**Chlorocebus sabaeus UFD1 Ubiquitin recognition factor in ER associated degradation 1 [A0A0D9RGZ9]**

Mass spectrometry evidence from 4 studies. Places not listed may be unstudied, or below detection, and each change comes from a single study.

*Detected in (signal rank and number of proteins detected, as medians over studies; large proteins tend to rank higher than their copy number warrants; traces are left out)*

  COS-7 cells — rank 1100 of 7900 (1 study)
  Vero E6 cells — rank 2000 of 6100 (1 study)
  Vero E6 cells (Chlorocebus sabaeus with Severe acute respiratory syndrome coronavirus 2) — rank 1700 of 4400 (3 studies, 1000 to 1700)